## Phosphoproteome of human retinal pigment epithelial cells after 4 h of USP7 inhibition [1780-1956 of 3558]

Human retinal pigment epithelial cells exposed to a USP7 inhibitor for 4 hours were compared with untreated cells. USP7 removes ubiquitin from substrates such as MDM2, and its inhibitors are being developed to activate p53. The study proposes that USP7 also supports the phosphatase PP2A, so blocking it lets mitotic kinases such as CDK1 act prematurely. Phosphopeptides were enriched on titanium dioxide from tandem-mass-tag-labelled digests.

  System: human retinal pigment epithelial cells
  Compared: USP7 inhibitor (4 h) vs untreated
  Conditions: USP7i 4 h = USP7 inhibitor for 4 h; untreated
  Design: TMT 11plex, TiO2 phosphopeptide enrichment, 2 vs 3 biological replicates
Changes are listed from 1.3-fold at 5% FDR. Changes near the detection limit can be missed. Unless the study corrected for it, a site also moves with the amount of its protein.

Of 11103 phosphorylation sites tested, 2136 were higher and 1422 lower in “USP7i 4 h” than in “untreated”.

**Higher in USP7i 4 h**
gene,residue,accession,name,fold,same_direction_in
MAP1B,S1512,P46821,Microtubule-associated protein 1B,1.8-fold,2/2
KIAA1671,S749,Q9BY89,Uncharacterized protein KIAA1671,1.8-fold,2/2
SPRTN,S268,Q9H040,DNA-dependent metalloprotease SPRTN,1.8-fold,2/2
ATXN2L,S558,Q8WWM7,Ataxin-2-like protein,1.8-fold,2/2
GTF3C2,S282,Q8WUA4,General transcription factor 3C polypeptide 2,1.8-fold,2/2
ZFP36L1,S192,Q07352,mRNA decay activator protein ZFP36L1,1.8-fold,2/2
SLC19A1,S485,P41440,Reduced folate transporter,1.8-fold,2/2
PARD3,S1223,Q8TEW0,Partitioning defective 3 homolog,1.8-fold,2/2
SMC5,S25,Q8IY18,Structural maintenance of chromosomes protein 5,1.8-fold,2/2
TUBB,S40,P07437,Tubulin beta chain,1.8-fold,2/2
RBM10,S710,P98175,RNA-binding protein 10,1.8-fold,2/2
PIK3C2A,S1553,O00443,Phosphatidylinositol 4-phosphate 3-kinase C2 domain-containing subunit alpha,1.8-fold,2/2
ZNF687,T377,Q8N1G0,Zinc finger protein 687,1.8-fold,2/2
SRRT,S26,Q9BXP5,Serrate RNA effector molecule homolog,1.8-fold,2/2
HSPA4,S76,P34932,Heat shock 70 kDa protein 4,1.8-fold,2/2
PARVA,S62,Q9NVD7,Alpha-parvin,1.8-fold,2/2
AP3D1,S9,O14617,AP-3 complex subunit delta-1,1.8-fold,2/2
DSG2,S703,Q14126,Desmoglein-2,1.8-fold,2/2
TNS1,T985,Q9HBL0,Tensin-1,1.8-fold,2/2
PXN,S130,P49023,Paxillin,1.8-fold,2/2
PDS5A,T1208,Q29RF7,Sister chromatid cohesion protein PDS5 homolog A,1.8-fold,2/2
ATL3,S535,Q6DD88,Atlastin-3,1.8-fold,2/2
ARHGAP11A,S318 and/or T323,Q6P4F7,Rho GTPase-activating protein 11A,1.8-fold,2/2
NUFIP2,S692,Q7Z417,FMR1-interacting protein NUFIP2,1.8-fold,2/2
DLGAP5,T639 and/or S642,Q15398,Disks large-associated protein 5,1.8-fold,2/2
KIF22,S412,Q14807,Kinesin-like protein KIF22,1.8-fold,2/2
TBC1D10B,T135,Q4KMP7,TBC1 domain family member 10B,1.8-fold,2/2
SMC3,S1065,Q9UQE7,Structural maintenance of chromosomes protein 3,1.8-fold,2/2
THRAP3,S562,Q9Y2W1,Thyroid hormone receptor-associated protein 3,1.8-fold,2/2
TJP1,S1276,Q07157,Tight junction protein 1,1.8-fold,2/2
BCLAF1,S262,Q9NYF8,Bcl-2-associated transcription factor 1,1.8-fold,2/2
NUP98,S612,P52948,Nuclear pore complex protein Nup98-Nup96,1.8-fold,2/2
AHNAK,T4100,Q09666,Neuroblast differentiation-associated protein AHNAK,1.8-fold,2/2
TACC2,S2512,O95359,Transforming acidic coiled-coil-containing protein 2,1.8-fold,2/2
SVIL,S1120,O95425,Supervillin,1.8-fold,2/2
SRSF4,S78,Q08170,Serine/arginine-rich splicing factor 4,1.8-fold,2/2
MYCBP2,S2319,O75592,E3 ubiquitin-protein ligase MYCBP2,1.8-fold,2/2
PHLDB1,S334,Q86UU1,Pleckstrin homology-like domain family B member 1,1.8-fold,2/2
SH3RF1,S532,Q7Z6J0,E3 ubiquitin-protein ligase SH3RF1,1.8-fold,2/2
TNS3,S660,Q68CZ2,Tensin-3,1.8-fold,2/2
CWC22,S831,Q9HCG8,Pre-mRNA-splicing factor CWC22 homolog,1.8-fold,2/2
CEP192,S196,Q8TEP8,Centrosomal protein of 192 kDa,1.8-fold,2/2
SH3GL1/SH3GL3/SH3GL2,S2,Q99961,Endophilin-A2,1.8-fold,2/2
EML1,S113,O00423,Echinoderm microtubule-associated protein-like 1,1.8-fold,2/2
MAP7D1,S722,Q3KQU3,MAP7 domain-containing protein 1,1.8-fold,2/2
SMTN,S514,P53814,Smoothelin,1.8-fold,2/2
ARHGAP29,S1185,Q52LW3,Rho GTPase-activating protein 29,1.8-fold,2/2
RBM15,S722,Q96T37,RNA-binding protein 15,1.8-fold,2/2
HEATR6,S336,Q6AI08,HEAT repeat-containing protein 6,1.8-fold,2/2
SPART,S58,Q8N0X7,Spartin,1.8-fold,2/2
THRAP3,S240,Q9Y2W1,Thyroid hormone receptor-associated protein 3,1.8-fold,2/2
FAM98A,S285,Q8NCA5,Protein FAM98A,1.8-fold,2/2
USP8,S641,P40818,Ubiquitin carboxyl-terminal hydrolase 8,1.8-fold,2/2
EIF4B,S359,P23588,Eukaryotic translation initiation factor 4B,1.8-fold,2/2
SCRIB,S1486,Q14160,Protein scribble homolog,1.8-fold,2/2
LIMA1,S583,Q9UHB6,LIM domain and actin-binding protein 1,1.8-fold,2/2
ALDOA,T52,P04075,Fructose-bisphosphate aldolase A,1.8-fold,2/2
GATAD2B,S517,Q8WXI9,Transcriptional repressor p66-beta,1.8-fold,2/2
ARHGEF2,S174 and/or S177,Q92974,Rho guanine nucleotide exchange factor 2,1.8-fold,2/2
AHCTF1,S1884,Q8WYP5,Protein ELYS,1.8-fold,2/2
BTF3/BTF3L4,T82,P20290,Transcription factor BTF3,1.8-fold,2/2
CDCA3,S222,Q99618,Cell division cycle-associated protein 3,1.8-fold,2/2
PRRC2C,S636,Q9Y520,Protein PRRC2C,1.8-fold,2/2
AHNAK,S5830,Q09666,Neuroblast differentiation-associated protein AHNAK,1.8-fold,2/2
MAP1B,T1066,P46821,Microtubule-associated protein 1B,1.8-fold,2/2
MAP1B,S1852,P46821,Microtubule-associated protein 1B,1.8-fold,2/2
DDX19A/DDX19B,S92,Q9NUU7,ATP-dependent RNA helicase DDX19A,1.8-fold,2/2
AKAP10,S52,O43572,"A-kinase anchor protein 10, mitochondrial",1.8-fold,2/2
PTPN1,S50,P18031,Tyrosine-protein phosphatase non-receptor type 1,1.8-fold,2/2
TCEA1,S135,P23193,Transcription elongation factor A protein 1,1.8-fold,2/2
MKI67,T2426,P46013,Proliferation marker protein Ki-67,1.8-fold,2/2
PTPN14,S835,Q15678,Tyrosine-protein phosphatase non-receptor type 14,1.8-fold,2/2
THOC2,T1285 and/or T1289,Q8NI27,THO complex subunit 2,1.8-fold,2/2
RBM14,S627,Q96PK6,RNA-binding protein 14,1.8-fold,2/2
CDK9,S347,P50750,Cyclin-dependent kinase 9,1.8-fold,2/2
ARHGAP1,S51,Q07960,Rho GTPase-activating protein 1,1.8-fold,2/2
PRKAR2B,T69,P31323,cAMP-dependent protein kinase type II-beta regulatory subunit,1.8-fold,2/2
CFL2,S3,Q9Y281,Cofilin-2,1.8-fold,2/2
ZNF507,S404,Q8TCN5,Zinc finger protein 507,1.8-fold,2/2
EIF4G1,S1077,Q04637,Eukaryotic translation initiation factor 4 gamma 1,1.8-fold,2/2
MAP4K4,S900,O95819,Mitogen-activated protein kinase kinase kinase kinase 4,1.8-fold,2/2
ARHGEF17,S79,Q96PE2,Rho guanine nucleotide exchange factor 17,1.8-fold,2/2
EPB41L2,S683,O43491,Band 4.1-like protein 2,1.8-fold,2/2
YEATS2,S120,Q9ULM3,YEATS domain-containing protein 2,1.8-fold,2/2
LIMA1,S617,Q9UHB6,LIM domain and actin-binding protein 1,1.8-fold,2/2
RBM6,S1022,P78332,RNA-binding protein 6,1.8-fold,2/2
TJP2,S163,Q9UDY2,Tight junction protein 2,1.8-fold,2/2
MLF2,S238,Q15773,Myeloid leukemia factor 2,1.8-fold,2/2

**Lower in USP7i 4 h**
symbol,site,accession,protein_name,fold,same_direction_in
TBC1D5,T552,Q92609,TBC1 domain family member 5,1.5-fold,2/2
ZMYM4,S242,Q5VZL5,Zinc finger MYM-type protein 4,1.5-fold,2/2
MAK16,S199,Q9BXY0,Protein MAK16 homolog,1.5-fold,2/2
FGD6,S1293,Q6ZV73,"FYVE, RhoGEF and PH domain-containing protein 6",1.5-fold,2/2
DTL,S512,Q9NZJ0,Denticleless protein homolog,1.5-fold,2/2
CAVIN1,S127,Q6NZI2,Caveolae-associated protein 1,1.5-fold,2/2
GBF1,S1781,Q92538,Golgi-specific brefeldin A-resistance guanine nucleotide exchange factor 1,1.5-fold,2/2
STAMBPL1,S242,Q96FJ0,AMSH-like protease,1.5-fold,2/2
WWC3,S1051,Q9ULE0,Protein WWC3,1.5-fold,2/2
EML3,S889,Q32P44,Echinoderm microtubule-associated protein-like 3,1.5-fold,2/2
USP14,S143,P54578,Ubiquitin carboxyl-terminal hydrolase 14,1.5-fold,2/2
VIM,S325,P08670,Vimentin,1.5-fold,2/2
CHMP7,S417,Q8WUX9,Charged multivesicular body protein 7,1.5-fold,2/2
ARHGEF28,S1538,Q8N1W1,Rho guanine nucleotide exchange factor 28,1.5-fold,2/2
WWC3,S1049,Q9ULE0,Protein WWC3,1.5-fold,2/2
CDK12,S323 and/or S325,Q9NYV4,Cyclin-dependent kinase 12,1.5-fold,2/2
ADAM9,T761,Q13443,Disintegrin and metalloproteinase domain-containing protein 9,1.5-fold,2/2
UBE4B,T27,O95155,Ubiquitin conjugation factor E4 B,1.5-fold,2/2
BRMS1,S237,Q9HCU9,Breast cancer metastasis-suppressor 1,1.5-fold,2/2
WDR44,S27,Q5JSH3,WD repeat-containing protein 44,1.5-fold,2/2
DLC1,S933,Q96QB1,Rho GTPase-activating protein 7,1.5-fold,2/2
NECTIN3,S465,Q9NQS3,Nectin-3,1.5-fold,2/2
HMGA2,S101 and/or S102,P52926,High mobility group protein HMGI-C,1.5-fold,2/2
TARS1,S8,P26639,"Threonine--tRNA ligase 1, cytoplasmic",1.5-fold,2/2
RIOK2,S350,Q9BVS4,Serine/threonine-protein kinase RIO2,1.5-fold,2/2
NSMCE3,S64,Q96MG7,Non-structural maintenance of chromosomes element 3 homolog,1.5-fold,2/2
PRKAR2A,S99,P13861,cAMP-dependent protein kinase type II-alpha regulatory subunit,1.5-fold,2/2
DOCK5,S1834,Q9H7D0,Dedicator of cytokinesis protein 5,1.5-fold,2/2
ZNF318,S173,Q5VUA4,Zinc finger protein 318,1.5-fold,2/2
PRPF6,T266,O94906,Pre-mRNA-processing factor 6,1.5-fold,2/2
NUMB,T436,P49757,Protein numb homolog,1.5-fold,2/2
SRRM2,S778,Q9UQ35,Serine/arginine repetitive matrix protein 2,1.4-fold,2/2
TNS1,S1024,Q9HBL0,Tensin-1,1.4-fold,2/2
CC2D1B,T374,Q5T0F9,Coiled-coil and C2 domain-containing protein 1B,1.4-fold,2/2
STX7,S205,O15400,Syntaxin-7,1.4-fold,2/2
DTNBP1,S316 and/or S321,Q96EV8,Dysbindin,1.4-fold,2/2
TRIM28,S19,Q13263,Transcription intermediary factor 1-beta,1.4-fold,2/2
LMO7,T1048,Q8WWI1,LIM domain only protein 7,1.4-fold,2/2
PHF3,S1642,Q92576,PHD finger protein 3,1.4-fold,2/2
SRCAP,S3148,Q6ZRS2,Helicase SRCAP,1.4-fold,2/2
RPP30,S251,P78346,Ribonuclease P protein subunit p30,1.4-fold,2/2
NDC1,S406,Q9BTX1,Nucleoporin NDC1,1.4-fold,2/2
GIT1,S410,Q9Y2X7,ARF GTPase-activating protein GIT1,1.4-fold,2/2
RAI14,S419,Q9P0K7,Ankycorbin,1.4-fold,2/2
ARHGEF26,S392,Q96DR7,Rho guanine nucleotide exchange factor 26,1.4-fold,2/2
LRWD1,S259,Q9UFC0,Leucine-rich repeat and WD repeat-containing protein 1,1.4-fold,2/2
AKT1S1,S212,Q96B36,Proline-rich AKT1 substrate 1,1.4-fold,2/2
USO1,S942,O60763,General vesicular transport factor p115,1.4-fold,2/2
TCOF1,S1257,Q13428,Treacle protein,1.4-fold,2/2
DLC1,S526,Q96QB1,Rho GTPase-activating protein 7,1.4-fold,2/2
PHACTR2,T25,O75167,Phosphatase and actin regulator 2,1.4-fold,2/2
MAK16,S200,Q9BXY0,Protein MAK16 homolog,1.4-fold,2/2
PSD4,S134 and/or S143,Q8NDX1,PH and SEC7 domain-containing protein 4,1.4-fold,2/2
SRPRA,S296 and/or S297 and/or S298,P08240,Signal recognition particle receptor subunit alpha,1.4-fold,2/2
SPAG5,S135,Q96R06,Sperm-associated antigen 5,1.4-fold,2/2
MAP1B,S992,P46821,Microtubule-associated protein 1B,1.4-fold,2/2
CAMSAP2,S1148,Q08AD1,Calmodulin-regulated spectrin-associated protein 2,1.4-fold,2/2
RBM15B,S109,Q8NDT2,Putative RNA-binding protein 15B,1.4-fold,2/2
YEATS2,S372,Q9ULM3,YEATS domain-containing protein 2,1.4-fold,2/2
NGDN,S143,Q8NEJ9,Neuroguidin,1.4-fold,2/2
RPRD2,S593,Q5VT52,Regulation of nuclear pre-mRNA domain-containing protein 2,1.4-fold,2/2
ADNP,S953,Q9H2P0,Activity-dependent neuroprotector homeobox protein,1.4-fold,2/2
ZKSCAN8,S193,Q15776,Zinc finger protein with KRAB and SCAN domains 8,1.4-fold,2/2
PPFIA1,S244,Q13136,Liprin-alpha-1,1.4-fold,2/2
LARP7,S265,Q4G0J3,La-related protein 7,1.4-fold,2/2
EIF4B,S418,P23588,Eukaryotic translation initiation factor 4B,1.4-fold,2/2
OCIAD1,S108,Q9NX40,OCIA domain-containing protein 1,1.4-fold,2/2
GLCCI1,S145 and/or S148,Q86VQ1,Glucocorticoid-induced transcript 1 protein,1.4-fold,2/2
RAPGEF2,S1022,Q9Y4G8,Rap guanine nucleotide exchange factor 2,1.4-fold,2/2
DTL,T516,Q9NZJ0,Denticleless protein homolog,1.4-fold,2/2
TJP2,S415,Q9UDY2,Tight junction protein 2,1.4-fold,2/2
MTA3,S519,Q9BTC8,Metastasis-associated protein MTA3,1.4-fold,2/2
YJU2B,S332,P13994,Probable splicing factor YJU2B,1.4-fold,2/2
LRCH4,S313,O75427,Leucine-rich repeat and calponin homology domain-containing protein 4,1.4-fold,2/2
AKT1S1,S202,Q96B36,Proline-rich AKT1 substrate 1,1.4-fold,2/2
UTP20,S788,O75691,Small subunit processome component 20 homolog,1.4-fold,2/2
GATAD2A,S114,Q86YP4,Transcriptional repressor p66-alpha,1.4-fold,2/2
MYLK,S305,Q15746,"Myosin light chain kinase, smooth muscle",1.4-fold,2/2
TSC1,S1080,Q92574,Hamartin,1.4-fold,2/2
FTH1,S179,P02794,Ferritin heavy chain,1.4-fold,2/2
ACIN1,S243,Q9UKV3,Apoptotic chromatin condensation inducer in the nucleus,1.4-fold,2/2
CHD2,S1085 and/or T1089,O14647,Chromodomain-helicase-DNA-binding protein 2,1.4-fold,2/2
SRRM2,S2684,Q9UQ35,Serine/arginine repetitive matrix protein 2,1.4-fold,2/2
CCDC86,S113,Q9H6F5,Coiled-coil domain-containing protein 86,1.4-fold,2/2
NAV1,S296,Q8NEY1,Neuron navigator 1,1.4-fold,2/2
SYNRG,S473,Q9UMZ2,Synergin gamma,1.4-fold,2/2
SRRM1,T614,Q8IYB3,Serine/arginine repetitive matrix protein 1,1.4-fold,2/2
KDM2B,S474,Q8NHM5,Lysine-specific demethylase 2B,1.4-fold,2/2
MAP1B,S1144,P46821,Microtubule-associated protein 1B,1.4-fold,2/2